## Metabolites in human REH B-cell acute lymphoblastic leukemia cells in standard medium

REH is a human B-cell precursor acute lymphoblastic leukemia cell line. The cells were grown for 24 hours in standard serum-supplemented medium that had not been conditioned by other cells, then washed and extracted with acetonitrile–water. Polar metabolites and phospholipids were profiled by hydrophilic-interaction LC-MS in positive ion mode.

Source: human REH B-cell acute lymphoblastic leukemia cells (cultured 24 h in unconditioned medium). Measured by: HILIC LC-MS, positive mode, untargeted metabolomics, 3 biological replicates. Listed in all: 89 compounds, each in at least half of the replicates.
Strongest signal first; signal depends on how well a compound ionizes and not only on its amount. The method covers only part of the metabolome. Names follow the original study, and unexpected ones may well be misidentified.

Glutamic acid; Glutathione; Creatine; Glutamine; Phosphocholine; Proline; Leucine; Isoleucine; PC 34:1; Arginine; Valine or Norvaline; Asparagine; Phenylalanine; Choline; Tyrosine; Nicotinamide; Hydroxyproline; PC 32:1; Aspartic acid; Threonine or Homoserine or Allothreonine.
Taurine; Serine; Betaine or 5-Aminopentanoic acid; Methionine; Sarcosine; PC 36:4; PC 36:2; SM 34:1;O2; Histidine; Glycine; Pantothenic acid; PC O-32:1; PC 32:0; CAR 2:0; PC 34:2; PC 38:6; PC O-34:1; Pyroglutamic acid or Oxoproline; PC 30:0; Creatinine.
Tryptophan; LPC 18:0; PC 36:3; NAD+; PC 33:1; Adenosine; PC O-38:5; Alanine; Aminoisobutyric acid; Hexitol; Lysine; Acetylcholine; Glutathione disulfide; Cysteine; Ornithine; N-Acetylaspartic acid; N-Methylalanine; Putrescine; N-Acetylserine; Adenine.
1-Methylhistidine; S-Adenosylmethionine; Methionine sulfoxide; Cystine; N-Acetylornithine; Pipecolic acid; Homocysteine; Asymmetric dimethylarginine or Symmetric dimethylarginine; 3-Methylhistidine; Biotin; AMP; S-Adenosylhomocysteine; CDP-Ethanolamine; Hippuric acid; Allantoin; Serotonin; Ophthalmic acid; N-Acetylalanine; N6,N6,N6-Trimethyllysine; Xanthine.
Arabitol or Xylitol; Inosine; Carnosine; Kynurenine; Citrulline; Porphobilinogen; 5'-Deoxyadenosine; N-Acetylhexosamine; Xanthosine.

This pattern is consistent with the glutamine-fuelled, glutathione-rich metabolism common in leukemia cell lines.